# APZ42_032605 – Mitochondrial import inner membrane translocase subunit, Daphnia magna [A0A0P5T7Q7]

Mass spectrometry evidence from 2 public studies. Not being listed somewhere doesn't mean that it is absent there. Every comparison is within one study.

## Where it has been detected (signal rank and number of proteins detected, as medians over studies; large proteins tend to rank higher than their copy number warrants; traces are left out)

  gut: rank 1100 of 5000 (1 study)
  whole body: rank 1100 of 4400 (1 study)
  whole organism: rank 1600 of 2300 (1 study)